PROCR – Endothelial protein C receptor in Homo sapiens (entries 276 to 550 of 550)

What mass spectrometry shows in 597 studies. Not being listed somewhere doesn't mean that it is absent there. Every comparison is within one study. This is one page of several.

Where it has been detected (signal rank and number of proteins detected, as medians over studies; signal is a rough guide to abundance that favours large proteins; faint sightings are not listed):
- embryonic stem cells [rank 4100 of 7200 (1 study)]
- pancreas [rank 3600 of 5500 (2 studies, 2900 to 4300)]
- LS180 cells [rank 5100 of 11000 (1 study)]
- pancreatic stroma [rank 3600 of 5300 (1 study)]
- MCF7 cells [rank 4600 of 8600 (2 studies, 3700 to 5500)]
- 1BR3-hTERT cells [rank 4300 of 7400 (1 study)]
- AsPC-1 cells [rank 4100 of 6700 (1 study)]
- liver [rank 3700 of 5400 (3 studies, 2500 to 5500)]
- patient-derived tumoroids [rank 4100 of 6600 (1 study)]
- cerebral organoids [rank 4100 of 6100 (1 study)]
- PEO1 cells [rank 4200 of 6300 (1 study)]
- U1 cells (Homo sapiens with Human immunodeficiency virus 1) [rank 4300 of 6400 (1 study)]
- breast [rank 4300 of 6600 (2 studies, 3900 to 4800)]
- synovial membrane [rank 4600 of 7000 (1 study)]
- SaOS-2 cells [rank 4600 of 7000 (1 study)]
- lentoid bodies [rank 5200 of 8700 (1 study)]
- LNCaP cells [rank 5300 of 8800 (1 study)]
- pancreatic tumor [rank 5000 of 7600 (1 study)]
- COR-L24 cells [rank 5300 of 8500 (1 study)]
- ovarian tumor [rank 5600 of 8900 (1 study)]
- head and neck squamous cell carcinoma tumor [rank 5700 of 9200 (1 study)]
- SH-SY5Y cells [rank 5700 of 8400 (1 study)]
- medulloblastoma [rank 5600 of 8200 (1 study)]
- medulloblastoma tumor [rank 5700 of 8300 (1 study)]
- kidney tubular epithelial cells [rank 6300 of 9200 (1 study)]

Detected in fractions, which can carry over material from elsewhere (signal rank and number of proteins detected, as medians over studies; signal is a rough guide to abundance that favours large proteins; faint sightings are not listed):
- N/TERT keratinocytes, cell surface [rank 28 of 2800 (1 study)]
- pancreatic stellate cells, cell surface [rank 30 of 1800 (1 study)]
- OVCAR-8 cells, cell surface [rank 27 of 1300 (1 study)]
- RKO cells, culture medium [rank 70 of 2200 (1 study)]
- COLO 205 cells, culture medium [rank 77 of 2200 (1 study)]
- MIA PaCa-2 cells, cell surface [rank 70 of 1300 (1 study)]
- PANC-1 cells, cell surface [rank 74 of 1400 (1 study)]
- HT-29 cells, culture medium [rank 92 of 2200 (1 study)]
- LN-18 cells, culture medium [rank 48 of 510 (1 study)]
- HUVEC, culture medium [rank 140 of 3100 (1 study)]
- MHCC97L cells, culture medium [rank 99 of 1100 (1 study)]
- adipose-derived mesenchymal stromal cells, culture medium [rank 230 of 3700 (2 studies, 200 to 250)]
- colorectal cancer organoids, culture medium [rank 250 of 3700 (1 study)]
- fibroblasts, culture medium [rank 160 of 1300 (1 study)]
- urine, extracellular vesicles [rank 180 of 1700 (3 studies, 140 to 430)]
- T128 cells, cell surface [rank 240 of 2800 (1 study)]
- pancreatic stellate cells, culture medium [rank 160 of 1100 (1 study)]
- SUIT-2 cells, culture medium [rank 210 of 1900 (1 study)]
- T98G cells, culture medium [rank 110 of 450 (1 study)]
- pancreatic cancer cell lines, culture medium [rank 220 of 1800 (1 study)]
- bone marrow mesenchymal stromal cells, culture medium [rank 240 of 1900 (1 study)]
- MDA-MB-231 cells, cell surface [rank 120 of 450 (1 study)]
- A549 cells, culture medium [rank 300 of 2900 (2 studies, 110 to 500)]
- SW1573 cells, culture medium [rank 180 of 970 (1 study)]
- K562 cells, mitochondria [rank 340 of 3100 (1 study)]
- pancreatic cancer cell lines, cell surface [rank 360 of 3600 (1 study)]
- blood plasma, perchloric acid-soluble fraction [rank 160 of 660 (1 study)]
- PANC-1 cells, culture medium [rank 250 of 1600 (3 studies, 31 to 300)]
- HaCaT cells, cell surface [rank 220 of 1100 (1 study)]
- blood plasma, depleted of abundant proteins [rank 240 of 1300 (8 studies, middle half 200 to 290)]
- N/TERT keratinocytes, culture medium [rank 180 of 740 (1 study)]
- amniotic fluid, depleted of abundant proteins (Homo sapiens with Human cytomegalovirus) [rank 210 of 960 (1 study)]
- HUVEC, extracellular matrix deposit [rank 280 of 1700 (1 study)]
- BxPC-3 cells, culture medium [rank 350 of 2600 (1 study)]
- AsPC-1 cells, culture medium [rank 270 of 1300 (1 study)]
- HFFF-TERT fibroblasts, cell surface [rank 320 of 1900 (2 studies, 310 to 340)]
- HCT116 cells, nucleus [rank 520 of 4700 (1 study)]
- Caco-2 cells, culture medium [rank 360 of 2200 (1 study)]
- blood serum, depleted of abundant proteins [rank 230 of 870 (3 studies, 200 to 280)]
- H1975 cells, culture medium [rank 290 of 1200 (1 study)]
- ascites, extracellular vesicles [rank 420 of 2400 (2 studies, 380 to 460)]
- HT-29 cells, extracellular vesicles [rank 460 of 2300 (1 study)]
- ARPE-19 cells, early endosomes [rank 490 of 2600 (1 study)]
- MIA PaCa-2 cells, culture medium [rank 410 of 1900 (2 studies, 47 to 780)]
- HCT116 cells, culture medium [rank 480 of 2400 (2 studies, 280 to 690)]
- umbilical vein endothelial cells, mitochondria (Homo sapiens with Acinetobacter baumannii) [rank 500 of 2600 (1 study)]
- HPDE cells, culture medium [rank 440 of 2000 (1 study)]
- keratinocytes, culture medium [rank 410 of 1600 (1 study)]
- HEK293 cells, culture medium [rank 360 of 1300 (1 study)]
- stem cells from human exfoliated deciduous teeth, culture medium [rank 470 of 2100 (1 study)]
- SHEP21N cells, membranes [rank 580 of 3200 (1 study)]
- foreskin fibroblasts, nucleus [rank 690 of 4500 (1 study)]
- LoVo cells, culture medium [rank 490 of 2100 (1 study)]
- H2228 cells, culture medium [rank 390 of 1300 (1 study)]
- HBEC34-KT cells, culture medium [rank 400 of 1400 (1 study)]
- COLO 205 cells, extracellular vesicles [rank 510 of 2100 (1 study)]
- MDA-MB-231 cells, culture medium [rank 610 of 3000 (1 study)]
- HF-TERT fibroblasts, cell surface (Homo sapiens with human cytomegalovirus) [rank 480 of 1700 (1 study)]
- LS1034 cells, culture medium [rank 910 of 5700 (1 study)]
- umbilical vein endothelial cells, mitochondria [rank 660 of 2900 (1 study)]
- dental pulp stem cells, culture medium [rank 590 of 2300 (1 study)]
- K562 cells, mitochondria insoluble fraction [rank 670 of 2700 (1 study)]
- fibroblasts, mitochondria [rank 690 of 2300 (1 study)]
- pancreatic ductal adenocarcinoma cells, secretome [rank 800 of 3100 (1 study)]
- SK-N-AS cells, plasma membrane [rank 980 of 4400 (1 study)]
- SW480 cells, culture medium [rank 1100 of 5100 (1 study)]
- engineered vascular tissue, soluble extract [rank 1400 of 8100 (1 study)]
- IMR-90 cells, soluble fraction [rank 1500 of 7100 (1 study)]
- IMR-90 cells, insoluble fraction [rank 1700 of 7300 (1 study)]
- cerebral cortex, microvessels [rank 1700 of 6100 (1 study)]
- LAPC-4 cells, extracellular vesicles [rank 1600 of 5600 (1 study)]

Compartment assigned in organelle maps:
- plasma membrane [U2OS cells, HEK293 cells, CFBE41o- cells, A549 cells]

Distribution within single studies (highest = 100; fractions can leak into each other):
- kidney cancer cell lines 100, biliary tract cancer cell lines 93, urinary tract cancer cells 73, prostate cancer cell lines 64, down to haematopoietic and lymphoid cancer cell lines 17
- HBMEC/ciB cells plasma membrane 100, HBMEC/ciB cells crude membranes 91, hCMEC/D3 cells crude membranes 32, hCMEC/D3 cells plasma membrane 29
- CAL-51 cells 100, HCC38 cells 64, MDA-MB-157 cells 60, T47D cells 57, down to HCC1419 cells 25
- liver sinusoidal endothelial cells 100, hepatic stellate cells 69
- ECRF24 cells 100, A-498 cells 18, ACHN cells 11, Caki-1 cells 5
- TOM-1 cells cell surface 100, BV-173 cells cell surface 62, SEM cells cell surface 40, BEL-1 cells cell surface 28, down to SUP-B15 cells cell surface 9
- RPMI-7951 cells 100, G-361 cells 35, A375 cells 32, SK-MEL-1 cells 14, down to SK-MEL-3 cells 4
- NALL-1 cells 100, HAL-01 cells 85, Kasumi-2 cells 66, SEM cells 64, down to MN-60 cells 6
- foreskin fibroblasts 100, 2102Ep cells 40, embryonic stem cells 21
- HUVEC 100, iPSC-derived endothelial cells 14, induced pluripotent stem cells 9
- CAL-33 cells 100, SK-N-AS cells 81, HEK293T cells 39, Jurkat cells 1
- HLE cells 100, SNU-387 cells 94, SNU-182 cells 78, HLF cells 78, down to Huh7 cells 1
- lung cancer cell lines culture medium 100, cancer-associated fibroblasts culture medium 68, pancreatic cancer cell lines culture medium 59, colorectal cancer cell lines culture medium 50
- SW1990 cells 100, AsPC-1 cells 51, HPAC cells 40, PANC-1 cells 38, down to Panc 10.05 cells 8
- HLE cells 100, SNU-387 cells 93, SNU-182 cells 78, HLF cells 77, down to Huh7 cells 1
- NCI-H23 cells culture medium 100, NCI-H1975 cells culture medium 87, NCI-H1437 cells culture medium 23
- fractions of blood plasma: depleted of abundant proteins 100
- GIN8 cells membranes 100, GIN31 cells membranes 45, GIN28 cells membranes 41, astrocytes membranes 37
- ES-2 cells 100, KURAMOCHI cells 80, SK-OV-3 cells 71, A2780 cells 51, down to NIH:OVCAR-3 cells 18
- K562 cells 100, MOLM-16 cells 13, NOMO-1 cells 9
- fractions of MDA-MB-231 cells: motile vesicles 100, blebbisomes 65, small extracellular vesicles 42, large extracellular vesicles 37

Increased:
- BRAF-inhibitor-resistant A375R vs parental A375, both DMSO-treated [BRAF-inhibitor-resistant human A375R melanoma cells selected with PLX4032 vs human A375 melanoma cells]: 2.2× (n=4)
- actinomycin D + nutlin-3a vs untreated [human A549 lung carcinoma cells (lysate)]: 4.2× (n=3)
- dexamethasone (1 µM, 48 h) vs untreated [human A549 lung adenocarcinoma cells]: 1.8× (n=4)
- 4 months after COVID-19 vs acute phase [serum from human adults depleted of abundant proteins]: 1.7× (n=16)
- interferon gamma vs untreated [cultured human brain endothelial cells]: 1.9× (n=3)
- TNFa-mix vs untreated [human Caco-2 cells]: 3.4× (n=6)
- colorectal cancer vs adenoma [colorectal carcinoma tissue vs colorectal adenoma tissue]: 2.7× (n=30)
- covalent PIN1 inhibitor CL41 vs DMSO [cultured human cells]: 1.4× (n=2)
- covalent PIN1 inhibitor CL71 vs DMSO [cultured human cells]: 1.4× (n=2)
- covalent PIN1 inhibitor CL74 vs DMSO [cultured human cells]: 1.6× (n=2)
- toxic epidermal necrolysis vs healthy skin [pan-cytokeratin-positive keratinocytes laser-microdissected from FFPE skin biopsies of people]: 2.9× (n=5)
- 5 µM FRB44 vs untreated [patient-derived GNS166 glioma stem cells cultured as adherent neural stem cell cultures]: 2.5× (n=4)
- 5 µM FRB56 vs untreated [patient-derived GNS166 glioma stem cells cultured as adherent neural stem cell cultures]: 1.9× (n=4)
- BRG1 knockout after 8 months vs early time point [human HCT116 colorectal cancer cells]: 1.5× (n=2)
- SDHA knockout vs control [human HEK293 cells]: 2× (n=3)
- hypoxia (1% O2, 1 week) vs normoxia (21% O2) [human HEK293 wild-type cells]: 1.7× (n=3)
- ATPAF1, ATPAF2 and FMC1 triple knockout vs wild type [mitoplasts from human HEK293 cells]: 1.7× (n=2)
- abasic-modified miR-34a vs negative control siRNA [human HEK293T cells]: 1.6× (n=5)
- 5 µM tebufenpyrad (24 h) vs DMSO solvent control [culture medium of differentiated human HepaRG cells]: 2.6× (n=3)
- 10 µM tebufenpyrad (24 h) vs DMSO solvent control [culture medium of differentiated human HepaRG cells]: 1.9× (n=3)
- 10 µM tebufenpyrad vs DMSO solvent control, 8 h [culture medium of differentiated human HepaRG cells]: 1.9× (n=3)
- day 12 of hepatogenic differentiation vs day 0 undifferentiated [human induced pluripotent stem cells undergoing hepatogenic differentiation]: 3.2× (n=4)
- HCMV infection (48 h) vs mock, in ZAP knockout cells [human HFF-1 foreskin fibroblasts]: 1.6× (n=4)
- anti-ADAM17 antibody D1(A12) vs untreated, in cells infected with HCMV lacking UL148 and UL148D [cell surface of human HF-TERT fibroblasts infected with HCMV for 72 h]: 2.4× (n=2)
- 10 µM DUBTAC A1 (48 h) vs DMSO [human Huh7 cells]: 1.7× (n=3)
- day 60 vs day 5 of maturation, wild type [human iPSC-derived cardiomyocytes]: 2.1× (n=3)
- day 60 vs day 5 of maturation, cTnC D65A mutant [human iPSC-derived cardiomyocytes]: 2.7× (n=3)
- passage 0 vs day 17 of differentiation [human induced pluripotent stem cells differentiated into keratinocytes in culture]: 2.2× (n=5)
- 1000 nM PTN vs untreated [human iPSC-derived microglia-like cells]: 1.6× (n=4)
- chronic BRAF-inhibitor resistant vs parental, both DMSO-treated [human K029A melanoma cells]: 1.9× (n=3)
- RUNX1 depletion vs control [RNA-crosslinked protein interphase (OOPS) from human KU812 cells]: 3.3× (n=3)
- severe alcohol-related hepatitis vs healthy liver [RIPA-soluble protein fraction of human liver tissue]: 5.3× (n=11)
- CL1-5 cell line vs CL1-0 cell line [membrane proteins from human lung adenocarcinoma cell lines]: 2.6× (n=3)
- FGF2 (24 h) vs control [human MCF-7 breast cancer cells]: quantified only in FGF2 24 h (n=3)
- FGF4 (24 h) vs control [human MCF-7 breast cancer cells]: quantified only in FGF4 24 h (n=3)
- formalin-fixed paraffin-embedded vs fresh frozen preservation [WHO grade I meningioma tumour tissue from patients]: 2.5× (n=8)
- M1 polarization (LPS + IFN-gamma) vs M2 polarization (IL-4 + IL-13) [in vitro polarized macrophages derived from blood monocytes of healthy donors]: 5.1× (n=3)
- DOT1L inhibitor plus EZH2 inhibitor vs DMSO [human OCI-Ly8 diffuse large B cell lymphoma cells]: quantified only in Combination (n=4)
- radioresistant OE33R vs parental radiosensitive OE33P [human OE33 oesophageal adenocarcinoma cells]: 2.9× (n=4)
- day 59 duct-like organoids vs day 13 pancreatic progenitors [pancreatic cells differentiated in vitro from human embryonic stem cell line HUES8]: 2.6× (n=3)
- 500 nM brequinar (7 days) vs DMSO [human PaTu-8902 pancreatic cancer cells]: 4.9× (n=3)
- 5 uM brequinar (7 days) vs DMSO [human PaTu-8902 pancreatic cancer cells]: 2.8× (n=3)
- miR-143 mimic vs scrambled control miRNA [primary human retinal endothelial cells]: 2.1× (n=4)
- 48 h after enzymatic dissociation vs undissociated monolayer [human induced pluripotent stem cell-derived retinal pigment epithelium monolayers]: 2.7× (n=3)
- doxycycline-induced EWSR1-FLI1 knockdown vs untreated [human RH-1 Ewing sarcoma cells with doxycycline-inducible EWSR1-FLI1 shRNA]: 1.7× (n=3)
- laminar shear stress vs static [human umbilical vein endothelial cells (HUVEC) cultured under flow or static conditions]: 1.5× (n=4)
- laminar vs oscillatory shear stress [human umbilical vein endothelial cells (HUVEC) cultured under flow or static conditions]: 1.9× (n=4)

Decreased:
- 22Rv1 prostate cancer cells vs benign RWPE-1 cells, both in MEM [human 22Rv1 prostate cancer cells vs human RWPE-1 benign prostate epithelial cells]: quantified only in RWPE-1 MEM (n=3)
- vemurafenib (24 h) vs untreated [human A375 melanoma cells]: 1.6× (n=3)
- CR-1-31-B (10 nM, 36 h) vs DMSO [human A375 melanoma cells]: quantified only in A375 DMSO (n=4)
- CR-1-31-B (10 nM, 36 h) vs DMSO [BRAF-inhibitor-resistant human A375R melanoma cells selected with PLX4032]: 1.8× (n=4)
- influenza A virus infection (18 h) vs mock [human A549 cells]: 2× (n=3)
- adrenocortical tumour vs normal adrenal tissue [adrenal gland tissue from children]: 2.1× (n=32)
- term vs second trimester gestation [extracellular vesicles isolated from human amniotic fluid]: 2.1× (n=6)
- pulmonary arterial hypertension vs healthy control [blood plasma from adult humans]: 1.7× (n=76)
- 3 months postpartum vs third trimester of pregnancy [serum from mothers in a mother-infant cohort]: 1.6× (n=22)
- primary colorectal cancer tumour vs normal colon tissue [formalin-fixed paraffin-embedded tissue from colorectal cancer patients]: 1.6× (n=16)
- colorectal cancer tumor vs adjacent normal tissue [colon tissue from colorectal cancer patients]: 1.7× (n=45)
- FBL knockdown vs scrambled control, 48 h [cultured human cells]: 1.5× (n=3)
- FBL knockdown vs scrambled control, 96 h [cultured human cells]: 1.6× (n=3)
- menadione vs untreated [human DU145 prostate cancer cells]: 1.7× (n=4)
- embryoid body differentiation vs undifferentiated stem cells [embryoid bodies differentiated from human HS980 embryonic stem cells vs human HS980 embryonic stem cells]: 1.4× (n=3)
- CSC-enriched spheroids in serum-free 3D culture vs adherent parental cells in serum-containing medium [human HCT116 colorectal cancer cells]: 3.7× (n=3)
- chronic heat stress 39 °C for 1 day vs 37 °C, wild type [human HEK293T cells]: 2.9× (n=3)
- chronic heat stress 39 °C for 1 day vs 37 °C, Hsp90α knockout [human HEK293T cells]: 1.6× (n=3)
- chronic heat stress 39 °C for 4 days vs 37 °C, Hsp90α knockout [human HEK293T cells]: 1.7× (n=3)
- MG132 vs DMSO in complete medium [human HEK293T cells]: 2.4× (n=4)
- MLN4924 vs DMSO in complete medium [human HEK293T cells]: 1.6× (n=4)
- MG132 vs DMSO in cysteine-free medium [human HEK293T cells]: 1.6× (n=4)
- simvastatin (25 µM, 48 h) vs vehicle control [human HepG2 cells]: 2.4× (n=3, technical repeats)
- testosterone, follistatin and myokine cocktail combined vs untreated [human embryonic stem cell-derived skeletal muscle myotubes (GENEA016 line) differentiated in culture]: 2.1× (n=3)
- follistatin vs untreated [human embryonic stem cell-derived skeletal muscle myotubes (GENEA016 line) differentiated in culture]: 3× (n=3)
- vaccinia virus infection (18 h) vs mock [human HFFF-TERT fibroblasts, cell-surface glycoprotein enrichment]: 1.4× (n=2)
- HCMV lacking UL148 and UL148D vs wild-type HCMV [cell surface of human HF-TERT fibroblasts infected with HCMV for 72 h]: 3.5× (n=2)
- BSO vs untreated, in PSTK knockout cells [human HT-1080 cells]: 1.8× (n=5)
- day 2 vs day 0 of neuronal differentiation [H9 human embryonic stem cells differentiating into induced neurons by NGN2 induction]: 2.2× (n=2)
- day 4 vs day 0 of neuronal differentiation [H9 human embryonic stem cells differentiating into induced neurons by NGN2 induction]: 4× (n=2)
- day 6 vs day 0 of neuronal differentiation [H9 human embryonic stem cells differentiating into induced neurons by NGN2 induction]: 8.7× (n=2)
- day 8 vs day 0 of neuronal differentiation [H9 human embryonic stem cells differentiating into induced neurons by NGN2 induction]: 11× (n=2); this study has 2 more such comparisons
- day 7 of neuronal induction vs undifferentiated iPSCs [human iPSC-derived cells carrying doxycycline-inducible NGN2, cultured feeder-free]: quantified only in iPSC (n=3)
- day 14 of neuronal induction vs undifferentiated iPSCs [human iPSC-derived cells carrying doxycycline-inducible NGN2, cultured feeder-free]: quantified only in iPSC (n=3)
- iPSC 201B7 vs parental dermal fibroblasts [human induced pluripotent stem cells 201B7 vs human dermal fibroblasts HDF1388 in culture]: 3.2× (n=3)
- Crohn's disease vs healthy control [intestinal biopsies (ileum or colon) from newly diagnosed, treatment-naive patients and healthy controls]: 2× (n=67)
- day 4 of differentiation vs day 0 iPSCs [human Ff-I01 iPSCs differentiated into hepatocyte-like cells in 2D culture]: 2.1× (n=2)
- day 7 of differentiation vs day 0 iPSCs [human Ff-I01 iPSCs differentiated into hepatocyte-like cells in 2D culture]: 2.1× (n=3)
- day 9 of differentiation vs day 0 iPSCs [human Ff-I01 iPSCs differentiated into hepatocyte-like cells in 2D culture]: 2.3× (n=3)
- day 11 of differentiation vs day 0 iPSCs [human Ff-I01 iPSCs differentiated into hepatocyte-like cells in 2D culture]: 4.6× (n=3); this study has 2 more such comparisons
- apical-out suspension culture vs Matrigel culture, both in differentiation medium for 6 days [human jejunal enteroids derived from adult stem cells]: 6× (n=4)
- differentiation day 1 (24 h) vs proliferating myoblasts (day -1) [immortalized human KM155C25 skeletal muscle satellite cells]: 1.5× (n=3)
- differentiation day 2 (48 h) vs proliferating myoblasts (day -1) [immortalized human KM155C25 skeletal muscle satellite cells]: 1.5× (n=3)
- differentiation day 3 (72 h) vs proliferating myoblasts (day -1) [immortalized human KM155C25 skeletal muscle satellite cells]: 1.9× (n=3)
- differentiation day 4 (96 h) vs proliferating myoblasts (day -1) [immortalized human KM155C25 skeletal muscle satellite cells]: 2.2× (n=3)
- aortic valve stenosis vs mitral valve regurgitation [left ventricular myocardial tissue of human adults]: 2× (n=17)
- LNCaP prostate cancer cells vs benign RWPE-1 cells, both in MEM [human LNCaP prostate cancer cells vs human RWPE-1 benign prostate epithelial cells]: quantified only in RWPE-1 MEM (n=3)
- compound T (48 h) vs DMSO [human LNCaP cells]: 2.3× (n=3)
- TGF-β1 (10 days) vs untreated [human MCF10A cells]: 1.9× (n=2)
- radioresistant vs parental (radiosensitive) [human MDA-MB-231 triple-negative breast cancer cells]: 1.5× (n=3)
- IGF1 supplementation vs none, day 8 of differentiation [primary human myotubes differentiated in culture from skeletal muscle myoblasts in serum-free medium]: 1.8× (n=4)
- SHP099 vs DMSO [conditioned medium of human pancreatic stellate cells]: 1.6× (n=3)
- crenolanib vs PDGFB [conditioned medium of human pancreatic stellate cells]: 4.2× (n=3)
- PC3 prostate cancer cells vs benign RWPE-1 cells, both in MEM [human PC3 prostate cancer cells vs human RWPE-1 benign prostate epithelial cells]: 3× (n=3)
- compound T (48 h) vs DMSO [human PC3 cells]: 2× (n=3)
- β-boswellic acid (50 µM, 48 h) vs untreated [human PC-3 prostate cancer cells]: 1.6× (n=3)
- STAU1 knockdown vs control [human RD embryonal rhabdomyosarcoma cells]: 2.7× (n=3)
- 12 h after enzymatic dissociation vs undissociated monolayer [human induced pluripotent stem cell-derived retinal pigment epithelium monolayers]: 1.3× (n=3)
- MZ1-resistant vs parental [human SUM159 breast cancer cells]: 2.3× (n=4)
- postoperative leakage vs no leakage, day 3 after surgery [postoperative abdominal drain fluid from patients after pancreatic surgery]: 1.6× (n=14)
- hypoxia vs normoxia, both at pH 6.4 [human SW1222 colorectal cancer cells]: 1.5× (n=3)
- 20 nm ammonium gold nanoparticles (15 µg/mL, 24 h) vs untreated [undifferentiated human THP-1 monocytic cells]: 2× (n=3)
- 2% DMSO vs N2B27 medium without DMSO [human naive pluripotent stem cells differentiated in 2D culture toward trophectoderm]: 3.6×
- prostratin vs untreated [human U1 promonocytic cells latently infected with HIV-1]: 1.4× (n=3)
- DON vs untreated [human U1 promonocytic cells latently infected with HIV-1]: 2.2× (n=3)
- DON plus prostratin vs untreated [human U1 promonocytic cells latently infected with HIV-1]: 2.5× (n=3)
- 10 µM ALGERNON (72 h) vs untreated [human U251 glioblastoma cells]: 1.6× (n=3)
- prostratin vs untreated [human U937 promonocytic cells]: 1.9× (n=3)
- DON vs untreated [human U937 promonocytic cells]: 1.6× (n=3)
- DON plus prostratin vs untreated [human U937 promonocytic cells]: 2.3× (n=3)
- CKD stage 3 vs healthy controls [urine of adult people]: 2.3× (n=6)
- CKD stage 5 vs healthy controls [urine of adult people]: 13× (n=6)
- CKD stage 5 vs CKD stage 1 [urine of adult people]: 12× (n=9)
- Crohn's disease vs healthy controls [urine of human adults]: 2× (n=50)
- GRASP55 knockout vs wild type [secreted proteins in culture medium of human WI-26 fibroblasts]: 1.9× (n=4)

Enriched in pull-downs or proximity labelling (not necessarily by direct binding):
- HA-calnexin pull-down vs HA tag alone, mock-infected [anti-HA pull-downs from human A549 cells constitutively expressing HA-tagged proteins]: quantified only in CNX mock (n=4)
- HA-SARS-CoV-2 ORF3 pull-down vs control pull-down [anti-HA pull-downs from human A549 cells expressing HA-tagged viral proteins]: quantified only in SARS2 ORF3 (n=4)
- anti-PD-L1 proximity biotinylation pull-down vs IgG1 isotype control [streptavidin pull-downs of surface proximity-biotinylated proteins from human BLM melanoma cells]: 4× (n=3)
- GlcNAz labeling vs no GlcNAz [GlcNAz click-chemistry pull-downs from human HEK293T cells]: 4.5× (n=3)
- mature ISG15 bait vs eDHFR bait, both with interferon-α for 24 h [anti-FLAG Virotrap particle pull-downs from human HEK293T cells]: 2.1× (n=4)
- with hydroxylamine vs without hydroxylamine [acyl-biotin exchange pull-downs from human HEK293T cells]: quantified only in with hydroxylamine (n=2)
- TLR7 probe vs IgG control [streptavidin pull-downs of cell-surface proximity-labelled human MEL562 melanoma cells]: 110× (n=3)
- basolateral biotinylated pull-down vs non-biotinylated background [NeutrAvidin pull-downs from polarized human T84 cell monolayers on transwell inserts]: 3.5× (n=4)
- biotin-labelled surface pull-down vs no-biotin control [surface-biotinylated proteins from human U-87 MG glioblastoma cells]: quantified only in U87 biotin (n=3)
- surface-biotinylated capture vs control capture, hypoxia [streptavidin pull-downs from human U87MG glioma cells]: 51× (n=3)
- endocytosed biotinylated capture vs control capture, hypoxia [streptavidin pull-downs from human U87MG glioma cells]: 23× (n=3)

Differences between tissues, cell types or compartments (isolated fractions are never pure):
- embryonal carcinoma cells vs foreskin fibroblasts [Homo sapiens]: 2.4× lower (n=3)
- late vs early endosomes, infected without amphotericin B [Homo sapiens A549 cells]: 2.3× lower (n=3)
- P2 subpopulation vs unfractionated bulk sEVs [Homo sapiens cardiac progenitor cells extracellular vesicles]: 1.6× higher (n=4)
- P3 subpopulation vs unfractionated bulk sEVs [Homo sapiens cardiac progenitor cells extracellular vesicles]: 2.7× higher (n=4)
- P1 vs P2 subpopulation [small extracellular vesicles from human cardiac progenitor cell cultures, SEC-separated]: 2× lower (n=4)
- isolated cerebral vessels vs bulk cortical tissue [cortical brain tissue of healthy adult humans]: 16× higher (n=4)
- extracellular vesicles vs input CSF [Homo sapiens cerebrospinal fluid]: 2.7× lower (n=2, technical repeats)
- nucleus vs cytoplasm in mock-infected cells [Homo sapiens cultured cells]: 19× higher (n=4)
- embryonic stem cells vs foreskin fibroblasts [Homo sapiens]: 4.7× lower (n=3)
- nuclear vs cytoplasmic fraction, mock-infected [Homo sapiens foreskin fibroblasts]: 7.7× higher (n=3)
- HBMEC/ciB vs hCMEC/D3 plasma membrane [Homo sapiens plasma membrane]: 3.4× higher (n=3)
- immortalized HCMEC/D3 cells vs primary HBMVEC [Homo sapiens]: 11× lower (n=3)
- HCT116 vs HCT15 cells, both with BSA vehicle [Homo sapiens]: 2× higher (n=6)
- nuclear fraction vs cytoplasmic fraction [Homo sapiens HEK293F cells]: 1.5× lower (n=4)
- hepatic stellate cells vs hepatocytes [Homo sapiens]: quantified only in Stellate cells (n=3)
- HLE cells vs PH5CH hepatocytes [Homo sapiens]: 2.5× higher (n=3)
- HUVECs vs iPSCs [Homo sapiens]: 12× higher (n=3)
- KURAMOCHI vs OVSAHO cells [Homo sapiens]: quantified only in KURAMOCHI (n=6)
- KURAMOCHI vs NIHOVCAR3 cells [Homo sapiens]: 4.3× higher (n=6)
- KURAMOCHI vs CAOV3 cells [Homo sapiens]: 2.1× higher (n=6)
- MoVes vs small EVs [extracellular vesicles from human MDA-MB-231 breast cancer cells]: 2.5× higher (n=3)
- RS4;11 B-ALL cells vs EBV B lymphoblastoid cells [Homo sapiens cell surface]: quantified only in RS4;11 (n=3)
- SCC-25 cells vs HSC-6 cells [Homo sapiens]: 1.7× lower (n=3)
- fibroblast-like synoviocytes vs mesenchymal stromal cells [Homo sapiens]: 14× higher (n=5)